## Cdk11b Cyclin-dependent kinase 11B, Rattus norvegicus

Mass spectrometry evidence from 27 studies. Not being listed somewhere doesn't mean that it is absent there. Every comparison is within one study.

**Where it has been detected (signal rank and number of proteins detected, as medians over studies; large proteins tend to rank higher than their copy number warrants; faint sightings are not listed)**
  heart primordium [rank 1100 of 7200 (1 study)]
  primitive heart tube [rank 1500 of 7100 (1 study)]
  R28 cells [rank 1300 of 4200 (1 study)]
  thymus [rank 1300 of 3800 (1 study)]
  cultured neuronal cells [rank 2200 of 6300 (1 study)]
  INS-1E cells [rank 2800 of 10000 (1 study)]
  neurointermediate lobe of pituitary [rank 2600 of 7400 (2 studies, 2200 to 3100)]
  RCS cells [rank 2000 of 3400 (1 study)]
  NR8383 cells [rank 2700 of 6000 (1 study)]
  prostate [rank 2200 of 3900 (1 study)]
  heart [rank 2900 of 6700 (1 study)]
  bone marrow mesenchymal stromal cells [rank 3100 of 7300 (1 study)]
  cardiomyocytes [rank 2500 of 4700 (2 studies, 2400 to 2700)]
  lateral septum [rank 2300 of 3800 (1 study)]
  cortical neurons [rank 2500 of 4700 (1 study)]
  kidney [rank 3400 of 7600 (2 studies, 3200 to 3500)]
  liver [rank 2900 of 5200 (2 studies, 2300 to 3500)]
  glomerulus [rank 3200 of 6200 (1 study)]
  INS-1 cells [rank 2900 of 5000 (1 study)]
  submandibular gland [rank 3000 of 4700 (1 study)]
  testis [rank 3600 of 5600 (1 study)]
  kidney tubules [rank 3800 of 5900 (1 study)]
  hippocampus [rank 4800 of 8500 (2 studies, 4400 to 5100)]
  spinal cord [rank 4400 of 7100 (1 study)]

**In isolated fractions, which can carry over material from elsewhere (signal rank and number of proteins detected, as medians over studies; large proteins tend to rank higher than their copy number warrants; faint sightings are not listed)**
  INS-1E cells, nucleus [rank 1100 of 9300 (1 study)]
  INS-1E cells, membranes [rank 2600 of 9300 (1 study)]

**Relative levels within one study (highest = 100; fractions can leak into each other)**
  fractions of INS-1E cells: nucleus 100, whole 20, membranes 20, cytoplasm 3

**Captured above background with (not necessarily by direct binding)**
  Cypher-BioID2 pull-down vs BioID2 alone, in streptavidin pull-downs of biotinylated proteins from neonatal rat ventricular cardiomyocytes expressing BioID2: 2.8× (n=3)

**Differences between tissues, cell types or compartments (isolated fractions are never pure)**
  cytoplasm vs total lysate, in Rattus norvegicus INS-1E cells: 7.5× lower (n=3)
  nucleus vs total lysate, in Rattus norvegicus INS-1E cells: 4.7× higher (n=3)